== JEQ12_005955 (Transgelin) in Ovis aries ==

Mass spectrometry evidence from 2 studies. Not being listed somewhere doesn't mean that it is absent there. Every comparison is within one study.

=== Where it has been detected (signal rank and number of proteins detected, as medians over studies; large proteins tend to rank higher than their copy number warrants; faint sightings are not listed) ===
lymphatic muscle cells  no. 39 of 770 (1 study)

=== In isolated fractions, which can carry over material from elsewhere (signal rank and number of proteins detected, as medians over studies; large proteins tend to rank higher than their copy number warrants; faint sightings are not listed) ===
amniotic epithelial cells, microvesicle-depleted culture medium  no. 65 of 2100 (1 study)
amniotic epithelial cells, culture medium  no. 160 of 2400 (1 study)